== TG 36:1 ==

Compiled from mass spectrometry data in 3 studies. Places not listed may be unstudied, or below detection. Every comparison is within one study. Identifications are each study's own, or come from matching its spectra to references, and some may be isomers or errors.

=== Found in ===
* subcutaneous adipose tissue (Homo sapiens)	1 study
* visceral adipose tissue (Homo sapiens)	1 study
* liver (Mus musculus)	1 study
* heart (Rattus norvegicus)	1 study
* lung (Rattus norvegicus)	1 study